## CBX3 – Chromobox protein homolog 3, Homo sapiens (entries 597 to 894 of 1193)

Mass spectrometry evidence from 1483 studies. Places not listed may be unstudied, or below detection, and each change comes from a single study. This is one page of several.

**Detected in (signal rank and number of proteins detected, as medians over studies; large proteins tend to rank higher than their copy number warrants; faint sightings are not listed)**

  adrenal gland | rank 1300 of 6300 (3 studies, 1200 to 1700)
  HEK293T cells (Homo sapiens with Human immunodeficiency virus 1) | rank 470 of 800 (1 study)
  MCF7 and T47D cells | rank 1400 of 7400 (1 study)
  lung tumor | rank 1100 of 4700 (5 studies, 900 to 1600)
  thoracic aorta | rank 1400 of 6800 (1 study)
  mature monocyte-derived dendritic cells (Homo sapiens with human herpesvirus 1) | rank 1000 of 3800 (1 study)
  right atrial appendage | rank 1000 of 3900 (1 study)
  cultured adipocytes | rank 1300 of 6000 (1 study)
  medulla-derived Silk-Ovarioids | rank 400 of 580 (1 study)
  triple-negative breast cancer cells | rank 790 of 2300 (1 study)
  OCI-Ly1 cells | rank 1500 of 7900 (1 study)
  ovary | rank 1000 of 3600 (2 studies, 960 to 1000)
  lung adenocarcinoma cells | rank 1400 of 7100 (2 studies, 360 to 2500)
  mesenchymal stem cells | rank 1200 of 4800 (4 studies, 850 to 1800)
  cardiac microtissue | rank 960 of 3300 (1 study)
  PeTa cells | rank 1000 of 3700 (1 study)
  monocyte-derived dendritic cells | rank 780 of 2100 (1 study)
  iPSC-derived neuronal cells | rank 1500 of 7600 (1 study)
  UM-UC-3 cells | rank 1100 of 4100 (2 studies)
  articular chondrocytes | rank 1500 of 7200 (1 study)
  UPMD2 cells | rank 960 of 3200 (1 study)
  sonicate fluid | rank 740 of 1900 (2 studies, 500 to 980)
  giant cell tumor of bone cells | rank 1400 of 7000 (1 study)
  leukocytes | rank 510 of 880 (1 study)
  femoral artery | rank 1000 of 3600 (1 study)
  HFFF-TERT fibroblasts (Homo sapiens with Vaccinia virus) | rank 1400 of 6900 (2 studies, 1300 to 1600)
  SNU-423 cells | rank 1400 of 6600 (1 study)
  lateral ganglionic eminence | rank 480 of 770 (1 study)
  breast | rank 1100 of 4200 (4 studies, 900 to 2800)
  HFFF-TERT fibroblasts | rank 1500 of 6900 (2 studies, 1200 to 1700)
  spleen | rank 1000 of 3200 (1 study)
  BT12 cells | rank 860 of 2400 (1 study)
  small airway | rank 910 of 2600 (1 study)
  bronchoalveolar lavage fluid | rank 780 of 1900 (4 studies, 340 to 1600)
  adipose tissue mast cells | rank 970 of 3000 (1 study)
  OKF6/TERT1 cells | rank 1200 of 4100 (1 study)
  mesangial cells | rank 1500 of 6800 (1 study)
  lung | rank 1000 of 3200 (10 studies, middle half 830 to 1300)
  medial ganglionic eminence | rank 500 of 760 (1 study)
  coronary artery endothelial cells | rank 1100 of 3900 (4 studies, 540 to 1400)
  UMRC-2 cells | rank 900 of 2400 (1 study)
  VL-17A cells | rank 1400 of 6100 (1 study)
  coronary artery smooth muscle cells | rank 1100 of 3600 (2 studies)
  dorsal subventricular zone | rank 510 of 770 (1 study)
  EGI-1 cells | rank 1400 of 5800 (1 study)
  MKN45 cells | rank 920 of 2400 (1 study)
  RD cells (Homo sapiens with Enterovirus A71) | rank 950 of 2600 (1 study)
  upper respiratory tract swabs (Homo sapiens with Severe acute respiratory syndrome coronavirus 2) | rank 660 of 1200 (1 study)
  colon mucosa | rank 1200 of 3700 (4 studies, 860 to 1300)
  SW1710 cells | rank 970 of 2500 (1 study)
  iPSC-derived endothelial cells | rank 1600 of 6700 (1 study)
  UPMM3 cells | rank 1100 of 3200 (1 study)
  anterior lens capsule | rank 1400 of 5500 (1 study)
  epithelium overlying fibroblastic foci | rank 970 of 2500 (1 study)
  pancreatic neuroendocrine neoplasm | rank 1600 of 7000 (1 study)
  chorionic villi | rank 760 of 1500 (1 study)
  myotubes | rank 980 of 2500 (3 studies, 800 to 1000)
  cortical organoids | rank 1400 of 4800 (5 studies, 470 to 2300)
  surgical drain fluid | rank 800 of 1700 (1 study)
  THP-1 macrophages (Homo sapiens with Vaccinia virus) | rank 1700 of 7200 (1 study)
  stem cell-derived cardiomyocyte aggregates | rank 1200 of 4000 (1 study)
  placental villi (Homo sapiens with Zika virus) | rank 1100 of 3200 (1 study)
  coronary artery | rank 590 of 880 (1 study)
  trophoblast stem cells | rank 1400 of 5200 (2 studies, 1100 to 1800)
  esophageal epithelium | rank 990 of 2500 (1 study)
  KBM-7 cells | rank 1700 of 7500 (1 study)
  cultured breast cell line | rank 1700 of 6900 (1 study)
  foreskin fibroblasts | rank 1100 of 3000 (3 studies, 1000 to 2100)
  differentiated neurons | rank 1100 of 3200 (1 study)
  iPSC-derived astrocytes | rank 1700 of 6800 (4 studies, 750 to 4100)
  NCI-H660 cells | rank 2000 of 9500 (1 study)
  glioma stem cells | rank 1700 of 7000 (3 studies, 340 to 2200)
  MAST109 cells | rank 1900 of 8700 (1 study)
  skin fibroblasts | rank 1300 of 3800 (9 studies, middle half 990 to 1300)
  thyroid gland | rank 1300 of 4100 (2 studies, 1100 to 1600)
  alveolar type 2 epithelial cells | rank 1000 of 2600 (1 study)
  skull | rank 1500 of 5100 (1 study)
  MCF7-TR cells | rank 740 of 1300 (1 study)
  SW1990 cells | rank 1700 of 7000 (1 study)
  Mast97 cells | rank 1900 of 8700 (1 study)
  cardiac fibroblasts | rank 1200 of 3200 (2 studies, 860 to 1500)
  HFFF2 cells (Homo sapiens with Human betaherpesvirus 5) | rank 1700 of 6800 (1 study)
  pancreas | rank 1100 of 2600 (7 studies, 200 to 2700)
  B cells | rank 1100 of 2900 (3 studies, 510 to 1400)
  SCC13 cells | rank 1400 of 4400 (1 study)
  craniopharyngioma | rank 1300 of 3600 (1 study)
  NUGC-4 cells | rank 1000 of 2300 (1 study)
  epidermis | rank 1100 of 2600 (1 study)
  meningioma | rank 850 of 1600 (2 studies, 730 to 980)
  placental villi | rank 1200 of 3200 (1 study)
  exocrine pancreas parenchyma | rank 1100 of 2500 (1 study)
  fibroblasts (Homo sapiens with Murine respirovirus) | rank 1800 of 7300 (1 study)
  intestine | rank 1000 of 2200 (1 study)
  olfactory mucosa | rank 1300 of 3300 (1 study)
  glomeruli | rank 880 of 1600 (3 studies, 330 to 1600)
  ascending colon | rank 1100 of 2300 (1 study)
  medulloblastoma tumor | rank 2000 of 8300 (1 study)
  exocrine pancreas | rank 1700 of 5800 (2 studies, 1300 to 2000)
  lung airway cells | rank 860 of 1500 (1 study)
  glioblastoma stem cells | rank 1200 of 2900 (2 studies, 960 to 1500)
  hippocampal graft (Homo sapiens with Mus musculus) | rank 2000 of 7600 (1 study)
  cerebellum | rank 1400 of 3700 (5 studies, 1000 to 1800)
  duodenum | rank 870 of 1500 (1 study)
  UPMM2 cells | rank 1200 of 3000 (1 study)
  osteosarcoma cells | rank 1900 of 7100 (1 study)
  epidermal keratinocytes | rank 1200 of 2900 (3 studies, 780 to 1400)
  glioblastoma tumor | rank 1300 of 3100 (1 study)
  mitral valve | rank 1200 of 3000 (1 study)
  liver spheroids | rank 1800 of 5900 (1 study)
  skin | rank 1400 of 3600 (8 studies, middle half 1100 to 1500)
  nasal mucosa | rank 1100 of 2400 (2 studies, 520 to 1700)
  kidney cortex | rank 1400 of 3600 (2 studies, 630 to 2100)
  MDA-MB-231-LM2 cells | rank 1700 of 5600 (1 study)
  proximal colon | rank 920 of 1600 (1 study)
  myoblasts | rank 1200 of 2700 (2 studies, 1000 to 1400)
  3D bone model | rank 1400 of 3300 (1 study)
  iPSC-derived macrophages | rank 1600 of 4500 (4 studies, 390 to 2300)
  skin tumor | rank 1900 of 6500 (1 study)
  choroid plexus organoids | rank 1900 of 6300 (1 study)
  fibroblastic foci | rank 1200 of 2700 (1 study)
  H292 cells | rank 970 of 1700 (1 study)
  aortic smooth muscle cells | rank 1700 of 5300 (1 study)
  induced neurons | rank 2000 of 6700 (4 studies, 960 to 4000)
  K029A cells | rank 1900 of 6600 (1 study)
  epidermis of skin equivalent | rank 1400 of 3700 (1 study)
  synovial membrane | rank 2000 of 7000 (1 study)
  distal colon | rank 950 of 1600 (1 study)
  tear fluid | rank 1300 of 3000 (3 studies, 1200 to 1800)
  alveoli | rank 900 of 1400 (1 study)
  olfactory neuroepithelial cells | rank 1300 of 2900 (1 study)
  kidney | rank 1300 of 3100 (8 studies, middle half 1000 to 1800)
  gingiva | rank 920 of 1400 (1 study)
  anus | rank 1200 of 2600 (1 study)
  skeletal muscle myotubes | rank 1400 of 3400 (2 studies, 1000 to 1800)
  fibroblasts (Homo sapiens with Human betaherpesvirus 5) | rank 2000 of 6900 (1 study)
  fibroblasts | rank 1800 of 5700 (6 studies, 440 to 2800)
  HepaRG cells | rank 1100 of 2200 (3 studies, 690 to 1200)
  KCNR cells | rank 2300 of 8700 (1 study)
  pancreatic islets | rank 1700 of 4700 (3 studies, 1500 to 2400)
  monocytes (Homo sapiens with Zika virus) | rank 1300 of 2800 (1 study)
  pancreatic β-like cell spheroids | rank 1200 of 2400 (1 study)
  bile duct | rank 1300 of 2800 (2 studies, 610 to 2000)
  testicular peritubular cells | rank 1300 of 2600 (2 studies, 690 to 1800)
  internal thoracic artery endothelial cells | rank 1400 of 3000 (1 study)
  glomerulus | rank 1300 of 2900 (2 studies, 1100 to 1600)
  hTERT-BJ-5ta fibroblasts | rank 1200 of 2300 (1 study)
  kidney tubular epithelial cells | rank 2400 of 9200 (1 study)
  SK-N-BE(2) cells | rank 2000 of 6600 (2 studies, 790 to 3200)
  HFFF-TERT fibroblasts (Homo sapiens with Human betaherpesvirus 5) | rank 2100 of 7000 (2 studies, 1900 to 2300)
  stratum corneum | rank 1500 of 3500 (1 study)
  dermal microvascular endothelial cells | rank 2000 of 6700 (2 studies, 1100 to 3000)
  myoblasts (Homo sapiens with Zika virus) | rank 1400 of 3300 (1 study)
  primary hepatocytes | rank 1900 of 5400 (2 studies, 1600 to 2100)
  aortic valve | rank 1600 of 3800 (1 study)
  visceral adipose tissue | rank 1100 of 2000 (2 studies, 900 to 1400)
  bone marrow mesenchymal stem cells | rank 1900 of 5500 (2 studies, 1300 to 2500)
  iris | rank 1300 of 2800 (1 study)
  cervical squamous cell carcinoma cells | rank 2000 of 6300 (1 study)
  myocardium | rank 2000 of 6000 (1 study)
  brown adipocytes | rank 1400 of 3100 (1 study)
  valve interstitial cells | rank 2300 of 7600 (1 study)
  Purkinje cells | rank 1500 of 3400 (1 study)
  HFE145 cells | rank 1300 of 2400 (1 study)
  olfactory bulb | rank 1400 of 2700 (1 study)
  H4 neuroglioma cells | rank 1600 of 3500 (1 study)
  outer annulus fibrosus | rank 1000 of 1500 (1 study)
  endothelial cells | rank 1800 of 4300 (1 study)
  bone marrow mesenchymal stromal cells | rank 1900 of 4800 (2 studies, 1700 to 2000)
  adipocytes | rank 1500 of 3000 (1 study)
  colon goblet cells | rank 2200 of 6800 (1 study)
  dentate gyrus | rank 1900 of 4900 (1 study)
  HFFF2 cells | rank 2300 of 6700 (1 study)
  bronchial epithelial cells (Homo sapiens with Severe acute respiratory syndrome-related coronavirus) | rank 2000 of 5400 (1 study)
  bronchial epithelial cells (Homo sapiens with Severe acute respiratory syndrome coronavirus 2) | rank 2000 of 5400 (1 study)
  cartilage chondrocytes | rank 1500 of 3100 (1 study)
  Tig120 fibroblasts | rank 1600 of 3500 (1 study)
  germinal vesicle oocytes | rank 2200 of 6000 (1 study)
  NCI-H23 cells | rank 2100 of 5400 (2 studies, 1300 to 2800)
  carotid artery | rank 1300 of 2200 (1 study)
  pancreatic tumor stroma | rank 1300 of 1900 (1 study)
  cerebral cortex | rank 2000 of 4700 (4 studies, 560 to 2400)
  hepatic stellate cells | rank 2300 of 6400 (1 study)
  infrarenal aorta | rank 1400 of 2300 (1 study)
  induced hepatocytes | rank 2200 of 5900 (1 study)
  HEK293A cells | rank 1900 of 4400 (1 study)
  prefrontal cortex | rank 2800 of 8500 (1 study)
  occipital cortex | rank 1900 of 3800 (1 study)
  2-cell embryo | rank 2300 of 6100 (1 study)
  left atrial appendage | rank 1400 of 2200 (1 study)
  liver | rank 2100 of 4800 (17 studies, middle half 1400 to 2400)
  thrombus | rank 1500 of 2300 (1 study)
  sputum | rank 1600 of 2600 (1 study)
  left atrium | rank 2300 of 5300 (1 study)
  VM-Cub-1 cells | rank 1600 of 2400 (1 study)
  ReN-derived astrocytes | rank 1600 of 2300 (1 study)
  brain | rank 2300 of 5100 (3 studies, 2300 to 2700)
  hippocampus | rank 2100 of 4100 (2 studies)
  dorsolateral prefrontal cortex | rank 1700 of 2800 (1 study)
  left ventricle myocardium | rank 1700 of 2800 (1 study)
  midbrain organoids | rank 2200 of 4400 (2 studies, 1200 to 3200)
  heart left ventricle | rank 2700 of 6800 (2 studies, 2300 to 3100)
  colon submucosa/wall | rank 1800 of 3000 (1 study)
  meninges | rank 1600 of 2400 (1 study)
  carotid atherosclerotic plaque | rank 2200 of 4400 (1 study)
  heart | rank 2200 of 4200 (3 studies, 1100 to 2900)
  motor cortex | rank 1900 of 3000 (1 study)
  muscle-tendon tissue | rank 1900 of 3000 (1 study)
  hepatocyte spheroids | rank 1900 of 3200 (3 studies, 1400 to 2000)
  hepatocytes | rank 2200 of 4100 (7 studies, 1500 to 2800)
  osteoblasts | rank 2900 of 7100 (1 study)
  pleura | rank 2600 of 5500 (1 study)
  right atrium | rank 2500 of 5200 (2 studies, 2000 to 3000)
  substantia nigra | rank 2500 of 5200 (1 study)
  soleus muscle | rank 2400 of 4700 (2 studies, 2300 to 2500)
  iPSC-derived cardioids | rank 2400 of 4600 (1 study)
  temporal cortex | rank 2600 of 5300 (1 study)
  right ventricle myocardium | rank 1800 of 2600 (1 study)
  pelvis bone marrow | rank 2700 of 5500 (1 study)
  frontal cortex | rank 2200 of 3700 (3 studies, 2200 to 2300)
  gingival fibroblasts (Homo sapiens with Human alphaherpesvirus 1) | rank 2600 of 5200 (1 study)
  blood platelets | rank 2400 of 4100 (1 study)
  HCCLM3 cells | rank 2800 of 5800 (1 study)
  skeletal muscle | rank 2300 of 3700 (4 studies, 1500 to 2800)
  stem cell-derived islets | rank 2600 of 4700 (1 study)
  interventricular septum | rank 2800 of 5400 (1 study)
  urothelial tumor cells | rank 2300 of 3700 (1 study)
  left ventricle | rank 2700 of 5000 (5 studies, 2000 to 3900)
  subcutaneous adipose tissue | rank 2300 of 3600 (2 studies, 980 to 3700)
  rectal cancer | rank 2500 of 4000 (1 study)
  parietal cortex | rank 2400 of 3700 (1 study)
  temporal lobe | rank 2500 of 3800 (1 study)
  kidney tubules | rank 2800 of 5000 (1 study)
  brainstem | rank 2600 of 4000 (1 study)
  urothelial tumoroids | rank 2500 of 3800 (1 study)
  white matter | rank 3100 of 5200 (2 studies, 1800 to 4400)
  HFF cells infected with parasites (Toxoplasma gondii with Homo sapiens) | rank 2700 of 4000 (1 study)
  skull bone marrow | rank 2900 of 4300 (1 study)
  placenta barrier model | rank 3800 of 7000 (1 study)
  vertebra bone marrow | rank 3400 of 5400 (1 study)

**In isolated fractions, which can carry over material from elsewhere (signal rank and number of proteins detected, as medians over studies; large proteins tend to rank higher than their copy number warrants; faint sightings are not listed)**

  naive pluripotent stem cells, chromatin | rank 39 of 5600 (1 study)
  HEK293F cells, nucleus | rank 120 of 5100 (1 study)
  SU-DHL-5 cells, chromatin | rank 110 of 3400 (1 study)
  MDA-MB-231 cells, membranes | rank 130 of 4300 (1 study)
  NCI-H358 tumoroids, extracellular matrix extract | rank 110 of 2500 (1 study)
  BEAS-2B cells, nucleus | rank 140 of 3600 (1 study)
  HL-60 cells, nucleus | rank 100 of 1900 (1 study)
  HEK293 cells, Sarkosyl-soluble fraction | rank 140 of 3300 (1 study)
  OE21 cells, culture medium | rank 85 of 1200 (1 study)
  KBM-7 cells, chromatin | rank 140 of 3200 (1 study)
  MDA-MB-231 cells, nucleus | rank 200 of 4600 (1 study)
  breast cancer cell lines, culture medium | rank 120 of 1500 (1 study)
  U2OS cells, microtubule-enriched residue | rank 160 of 2800 (1 study)
  BLaER1 cells, chromatin | rank 230 of 4800 (1 study)
  U2OS cells, nucleus | rank 160 of 2300 (2 studies, 90 to 230)
  LS1034 cells, culture medium | rank 260 of 5700 (1 study)
  kidney organoids, extracellular matrix | rank 210 of 3500 (1 study)
  MDA-MB-231 cells, cytosol | rank 240 of 4200 (1 study)
  THP-1 cells, culture medium | rank 170 of 2000 (1 study)
  A549 cells, nucleus | rank 160 of 1500 (1 study)
  MDS-L cells, nucleus | rank 210 of 2400 (1 study)
  HEK293 cells, chromatin | rank 300 of 4500 (1 study)
  HCT116 cells, nucleoli | rank 140 of 970 (1 study)
  HL-60 cells, SMA-resistant membranes | rank 160 of 1400 (1 study)
  pancreatic ductal adenocarcinoma cells, secretome | rank 250 of 3100 (1 study)
  NALM-6 cells, SMA-resistant membranes | rank 110 of 580 (1 study)
  THP-1 macrophages, culture medium | rank 130 of 820 (2 studies, 50 to 210)
  HEK293 cells, nucleus | rank 180 of 1200 (1 study)
  HCT116 cells, nucleus | rank 270 of 2700 (3 studies, 120 to 480)
  colorectal cancer cell lines, culture medium | rank 340 of 4100 (1 study)
  BEAS-2B cells, cytoplasm | rank 330 of 3800 (1 study)
  KG-1a cells, SMA-resistant membranes | rank 280 of 2700 (1 study)
  neuroblastoma tumoroids, culture medium | rank 190 of 1200 (1 study)
  IMR-90 cells, soluble fraction | rank 460 of 7100 (1 study)
  RPE1 cells, DNA-protein cross-links | rank 260 of 2200 (1 study)
  HEK293 cells, cytosol | rank 330 of 3500 (1 study)
  activated naive B cells, organelles | rank 120 of 470 (1 study)
  liver, mitochondria | rank 130 of 480 (1 study)
  U2OS cells, chromatin | rank 360 of 3600 (2 studies, 270 to 460)
  MHCC97L cells, culture medium | rank 200 of 1100 (1 study)
  MEG-01 cells, secretome | rank 300 of 2300 (1 study)
  BxPC-3 cells, culture medium | rank 310 of 2600 (1 study)
  16HBE14o- cells, microvesicles | rank 380 of 3800 (1 study)
  SW480 cells, culture medium | rank 380 of 3700 (2 studies, 220 to 540)
  KM12L4a cells, culture medium | rank 330 of 2700 (1 study)
  HEK293F cells, microsomes | rank 380 of 3500 (1 study)
  PANC-1 cells, culture medium | rank 340 of 2800 (1 study)
  induced pluripotent stem cells, culture medium | rank 260 of 1600 (1 study)
  pancreatic cancer cell lines, culture medium | rank 360 of 2900 (2 studies, 280 to 440)
  neutrophils, cytosol | rank 260 of 1500 (1 study)
  HD-MB03 cells, nucleus | rank 320 of 2200 (1 study)
  KU812 cells, RNA-binding proteome | rank 260 of 1400 (1 study)
  prostate cancer cells, culture medium | rank 420 of 3600 (2 studies, 120 to 720)
  REH cells, nucleus | rank 260 of 1400 (1 study)
  MIA PaCa-2 cells, culture medium | rank 360 of 2600 (2 studies, 280 to 440)
  Jurkat cells, nucleus | rank 320 of 1900 (1 study)
  HCT116 cells, cytoplasm | rank 400 of 3000 (2 studies, 180 to 630)
  3D bone model, culture medium | rank 360 of 2300 (1 study)
  brain microvascular endothelial cells, culture medium | rank 320 of 1700 (1 study)